## Homo sapiens ATPase family gene 2 protein homolog B (AFG2B) (entries 1 to 194 of 389)

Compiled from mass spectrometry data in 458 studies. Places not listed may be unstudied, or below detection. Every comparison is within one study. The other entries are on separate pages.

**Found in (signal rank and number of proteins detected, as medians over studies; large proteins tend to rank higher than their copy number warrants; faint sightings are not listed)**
• meninges: rank 140 of 3100 (1 study)
• CHP-212 cells: rank 190 of 1900 (1 study)
• IMR-90 cells: rank 530 of 8500 (1 study)
• pancreas: rank 620 of 5500 (2 studies, 330 to 900)
• skull: rank 490 of 3300 (1 study)
• testis: rank 500 of 2000 (1 study)
• cultured breast cell line: rank 960 of 6900 (1 study)
• oral squamous cell carcinoma: rank 850 of 4600 (1 study)
• brain endothelial cells: rank 1200 of 8500 (1 study)
• aortic endothelial cells: rank 1300 of 8600 (1 study)
• kidney endothelial cells: rank 1400 of 8500 (1 study)
• interventricular septum: rank 1200 of 5400 (1 study)
• lung endothelial cells: rank 1500 of 8500 (1 study)
• pancreatic islets: rank 1200 of 4700 (1 study)
• LM2 cells: rank 1500 of 7400 (1 study)
• liver endothelial cells: rank 1600 of 8400 (1 study)
• blood outgrowth endothelial cells: rank 1600 of 8300 (1 study)
• iPSC-derived astrocytes: rank 1500 of 6900 (2 studies, 870 to 2000)
• SK-MEL-28 cells: rank 1900 of 11000 (1 study)
• cardiac endothelial cells: rank 1700 of 8400 (1 study)
• D283 Med cells: rank 1900 of 9600 (1 study)
• RC-K8 cells: rank 2000 of 7800 (1 study)
• THP-1 macrophages (Homo sapiens with Vaccinia virus): rank 1900 of 7200 (1 study)
• colorectal adenoma: rank 1700 of 5200 (2 studies, 52 to 3400)
• SaOS-2 cells: rank 2100 of 7000 (1 study)
• CD4+ CAR-T cells: rank 1800 of 5100 (1 study)
• A549 cells (Homo sapiens with Simian adenovirus Y25 with Severe acute respiratory syndrome coronavirus 2): rank 2000 of 6400 (1 study)
• JJN-3 cells: rank 2400 of 8400 (1 study)
• MDA-MB-231-LM2 cells: rank 2000 of 5600 (1 study)
• LS180 cells: rank 2800 of 11000 (1 study)
• HT-1080 cells: rank 2600 of 8200 (3 studies, 1700 to 3100)
• MOLM-13 cells: rank 2200 of 5800 (2 studies, 1600 to 2800)
• MEL202 R625G-DEG cells: rank 2600 of 7900 (1 study)
• NCI-H929 cells: rank 2700 of 8500 (1 study)
• OVCAR-8 cells: rank 2400 of 6600 (1 study)
• SNU-C5 cells (Homo sapiens with Escherichia coli): rank 2800 of 9100 (1 study)
• jejunal enteroids: rank 2400 of 6700 (1 study)
• melanoma tumor: rank 1500 of 2700 (1 study)
• skin fibroblasts: rank 2400 of 6700 (2 studies, 530 to 4300)
• 1321N1 cells: rank 3100 of 11000 (1 study)
• SW480 cells: rank 2700 of 7900 (3 studies, 2300 to 4500)
• MDA-MB-468 cells: rank 2500 of 6700 (3 studies, 2400 to 4400)
• H1792 cells: rank 1600 of 2900 (1 study)
• OE33 cells: rank 2200 of 5500 (1 study)
• prostate tumor orthograft (Homo sapiens with Mus musculus): rank 1700 of 3000 (1 study)
• placenta barrier model: rank 2600 of 7000 (1 study)
• BT-549 cells: rank 2700 of 7500 (1 study)
• 1BR3-hTERT cells: rank 2600 of 7400 (1 study)
• SNU-C5 cells: rank 2800 of 8000 (1 study)
• HFFF-TERT fibroblasts (Homo sapiens with Human betaherpesvirus 5): rank 2800 of 7800 (1 study)
• prostate cancer cells: rank 3100 of 9600 (1 study)
• UM-UC-3 cells: rank 2100 of 4100 (2 studies, 1400 to 2700)
• Flp-In 293 cells: rank 2900 of 7700 (1 study)
• RPE1 cells: rank 2400 of 5100 (2 studies, 1300 to 3400)
• SK-BR-3 cells: rank 2500 of 5600 (1 study)
• mesenchymal stem cells: rank 2600 of 6300 (3 studies, 1900 to 3700)
• KM12 cells: rank 2800 of 6700 (1 study)
• BT-20 cells: rank 3100 of 8100 (1 study)
• K562 cells: rank 2800 of 6500 (16 studies, middle half 2400 to 3200)
• SK-MEL-2 cells: rank 2800 of 6600 (1 study)
• HaCaT cells (Homo sapiens with Human alphaherpesvirus 1): rank 2600 of 5800 (1 study)
• iPSC-derived neuronal cells: rank 3000 of 7600 (1 study)
• MD55A3 cells: rank 3000 of 7700 (1 study)
• MCF10A cells: rank 3000 of 7300 (4 studies, 2000 to 3600)
• umbilical vein endothelial cells: rank 2800 of 6200 (2 studies, 2300 to 3200)
• SUM159PT cells: rank 2600 of 5600 (5 studies, 2400 to 3400)
• SCaBER cells: rank 2600 of 5400 (1 study)
• THP-1 cells: rank 2700 of 5900 (5 studies, 2100 to 4500)
• VL-17A cells: rank 2800 of 6100 (1 study)
• OV231 cells: rank 3000 of 7200 (1 study)
• urothelial cells: rank 3100 of 7500 (1 study)
• HCT116 cells: rank 2900 of 6500 (18 studies, middle half 2400 to 3500)
• OCI-Ly1 cells: rank 3200 of 7900 (1 study)
• Jurkat cells: rank 3000 of 7100 (10 studies, middle half 2500 to 3400)
• foreskin fibroblasts: rank 3400 of 9000 (1 study)
• urothelial cells (Homo sapiens with BK polyomavirus): rank 3100 of 7500 (1 study)
• A2780 cells: rank 3100 of 7600 (2 studies, 2000 to 4300)
• T24 cells: rank 3200 of 7700 (2 studies, 3100 to 3300)
• H1299 cells: rank 2800 of 5900 (2 studies, 2700 to 2900)
• vertebra bone marrow: rank 2700 of 5400 (1 study)
• skin organoid epidermis: rank 3100 of 7100 (1 study)
• lymphoma cell lines: rank 3500 of 9100 (1 study)
• A549-hACE2 cells (Homo sapiens with Severe acute respiratory syndrome coronavirus 2): rank 3000 of 6700 (1 study)
• HEK293 Flp-In cells: rank 3400 of 8400 (1 study)
• JeKo-1 cells: rank 2800 of 5500 (1 study)
• blood neutrophils: rank 2600 of 4800 (2 studies, 2200 to 3000)
• cultured cancer cells: rank 3400 of 8300 (1 study)
• A549-hACE2 cells: rank 3100 of 6700 (1 study)
• iPSC-derived cardiomyocyte differentiation culture: rank 2500 of 4400 (1 study)
• hTERT RPE-1 cells: rank 3300 of 7800 (2 studies, 2200 to 4500)
• AML cells: rank 3000 of 6200 (2 studies, 1300 to 4600)
• KMS-34 cells: rank 2600 of 4700 (1 study)
• PEO1 cells: rank 3000 of 6300 (1 study)
• iPSC-derived dopaminergic neurons: rank 3600 of 8800 (1 study)
• DLD-1 cells: rank 3600 of 8900 (3 studies, 3400 to 4200)
• U-87 MG cells: rank 3400 of 7900 (2 studies, 3200 to 3600)
• proximal tubular epithelial cells: rank 3100 of 6400 (1 study)
• MM.1S cells: rank 3200 of 6800 (5 studies, 2800 to 4200)
• glioma stem cells: rank 3600 of 8500 (2 studies, 1600 to 5600)
• OECM-1 cells: rank 3200 of 6700 (1 study)
• kidney tubular epithelial cells: rank 3800 of 9200 (1 study)
• MOLT-4 cells: rank 2900 of 5600 (2 studies, 2700 to 3200)
• NCI-H23 cells: rank 2900 of 5400 (2 studies, 1400 to 4400)
• embryoid bodies: rank 3900 of 9500 (1 study)
• HUVEC: rank 3600 of 8500 (3 studies, 1500 to 4000)
• iPSC-derived midbrain progenitor cells: rank 3200 of 6700 (1 study)
• NCI-H1568 cells: rank 3400 of 7200 (1 study)
• MIA PaCa-2 cells: rank 3300 of 7000 (3 studies, 3200 to 3600)
• HEK293T cells: rank 3400 of 7100 (20 studies, middle half 2400 to 3800)
• renal proximal tubular epithelial cells: rank 3500 of 7500 (1 study)
• BT-474 cells: rank 3200 of 6100 (3 studies, 2400 to 4000)
• HAP1 cells: rank 3400 of 7100 (9 studies, middle half 2700 to 3800)
• HFFF-TERT fibroblasts: rank 3400 of 6900 (2 studies, 2800 to 3900)
• TEX cells: rank 3400 of 6800 (1 study)
• carotid atherosclerotic plaque: rank 2700 of 4400 (1 study)
• DKFZ-BT66 cells: rank 3100 of 5700 (1 study)
• 22Rv1 cells: rank 3200 of 6000 (5 studies, 2000 to 4500)
• trophectoderm-like cells: rank 3800 of 8600 (1 study)
• glioblastoma cells: rank 3800 of 8700 (2 studies, 2400 to 5200)
• fibroblasts: rank 3500 of 7300 (3 studies, 1000 to 4800)
• HaCaT cells: rank 3800 of 8400 (3 studies, 2700 to 3900)
• fibroblasts (Homo sapiens with Murine respirovirus): rank 3500 of 7300 (1 study)
• HFFF-TERT fibroblasts (Homo sapiens with Vaccinia virus): rank 3400 of 6900 (2 studies, 2900 to 4000)
• renal proximal tubular epithelial cells (Homo sapiens with BK polyomavirus): rank 3600 of 7500 (1 study)
• cultured adipocytes: rank 3200 of 6000 (1 study)
• HFFF-TERT fibroblasts (Homo sapiens with human cytomegalovirus): rank 3200 of 5800 (1 study)
• HL-60 cells: rank 3200 of 5800 (2 studies, 2500 to 3900)
• melanoma: rank 3600 of 7400 (2 studies, 2600 to 4600)
• liver sinusoidal endothelial cells: rank 3500 of 6800 (1 study)
• GP2d cells: rank 3300 of 6200 (1 study)
• NCI-H2030 cells: rank 3200 of 5600 (2 studies, 2900 to 3500)
• A375 cells: rank 3300 of 6200 (9 studies, middle half 2800 to 3800)
• OPM-2 cells: rank 3800 of 8100 (1 study)
• BJ-5ta cells: rank 3400 of 6400 (1 study)
• OVCAR-3 cells: rank 4000 of 8700 (2 studies, 3400 to 4500)
• DKFZ-BT40 cells: rank 3200 of 5600 (1 study)
• intestinal epithelial cell monolayers: rank 3200 of 5500 (1 study)
• cervical squamous cell carcinoma cells: rank 3400 of 6300 (1 study)
• A549 cells (Homo sapiens with Severe acute respiratory syndrome coronavirus 2): rank 3300 of 6000 (2 studies, 2800 to 3800)
• OV81.2 cells: rank 3600 of 7200 (1 study)
• SH-SY5Y cells: rank 3800 of 8000 (10 studies, middle half 3100 to 4500)
• giant cell tumor of bone cells: rank 3600 of 7000 (1 study)
• A549 cells: rank 3700 of 7400 (13 studies, middle half 2900 to 4200)
• LGG275 astrocytoma cells: rank 3100 of 5300 (1 study)
• SK-MEL-147 cells: rank 3900 of 8000 (1 study)
• A673 cells: rank 3300 of 5900 (2 studies, 2900 to 3800)
• PSN1 cells: rank 4100 of 8900 (1 study)
• MEG-01 cells: rank 3700 of 7400 (1 study)
• osteosarcoma cells: rank 3600 of 7100 (1 study)
• KM12L4a cells: rank 3300 of 5600 (1 study)
• MV4-11 cells: rank 4000 of 8400 (2 studies, 3800 to 4100)
• MDA-MB-231 cells: rank 3400 of 6300 (14 studies, middle half 3100 to 4100)
• A1847 cells: rank 2900 of 4400 (1 study)
• skull bone marrow: rank 2900 of 4300 (1 study)
• Ramos cells: rank 3600 of 6600 (1 study)
• lentoid bodies: rank 4100 of 8700 (1 study)
• Hs 578T cells: rank 3300 of 5600 (2 studies, 3200 to 3400)
• organotypic epidermis: rank 3600 of 6700 (1 study)
• SKOV3-IP1 cells: rank 3500 of 6300 (1 study)
• GSC456 glioblastoma stem cells: rank 3700 of 7000 (1 study)
• embryonic stem cells: rank 4000 of 8100 (4 studies, 3300 to 5600)
• T47D cells: rank 3400 of 5700 (2 studies, 2600 to 4100)
• SK-N-BE(2) cells: rank 3700 of 6800 (2 studies, 3500 to 3800)
• A549 cells (Homo sapiens with Influenza A virus): rank 4200 of 8800 (2 studies, 3700 to 4700)
• GAMG cells: rank 3800 of 7400 (1 study)
• H4 cells: rank 3200 of 5100 (1 study)
• synovial membrane: rank 3700 of 7000 (1 study)
• A-498 cells: rank 3900 of 7400 (1 study)
• osteoblasts: rank 3800 of 7100 (1 study)
• cancer-associated fibroblasts: rank 3700 of 6700 (2 studies, 3400 to 4000)
• HEK293 cells: rank 3800 of 7100 (24 studies, middle half 3200 to 4500)
• tumor: rank 3600 of 6200 (1 study)
• cancer cell lines: rank 3800 of 6900 (2 studies, 3500 to 4000)
• RKO cells: rank 3500 of 5900 (5 studies, 1700 to 4600)
• dermal fibroblasts: rank 3800 of 7100 (2 studies, 3400 to 4200)
• A549-ACE2 cells (Homo sapiens with Severe acute respiratory syndrome coronavirus 2): rank 3600 of 6300 (1 study)
• HT-29 cells: rank 4200 of 8300 (4 studies, 3600 to 4700)
• enteroids: rank 3700 of 6300 (1 study)
• MCF-7 cells: rank 4000 of 7300 (12 studies, middle half 3600 to 4200)
• iPSC-derived cardiomyocytes: rank 4400 of 8800 (2 studies, 4300 to 4400)
• U2OS cells: rank 4000 of 7400 (9 studies, middle half 3800 to 4400)
• ES-2 cells: rank 3200 of 4800 (1 study)
• PC-3 cells: rank 4000 of 7200 (6 studies, 3500 to 4800)
• retinal pigment epithelium: rank 4000 of 7100 (1 study)
• SK-OV-3 cells: rank 3300 of 4800 (1 study)
• CD4+ T cells: rank 4100 of 7700 (2 studies, 3800 to 4500)
• H441 cells: rank 4200 of 7700 (2 studies, 4100 to 4200)
• naive T cells: rank 3500 of 5400 (1 study)
• low-grade serous ovarian carcinoma cell lines: rank 3500 of 5500 (1 study)
• T-ALL cells: rank 4100 of 7500 (1 study)
• AsPC-1 cells: rank 3500 of 5300 (2 studies, 2600 to 4300)
• MelJuSo cells: rank 3900 of 6700 (1 study)
• pelvis bone marrow: rank 3500 of 5500 (1 study)
• Ishikawa cells: rank 3900 of 6800 (1 study)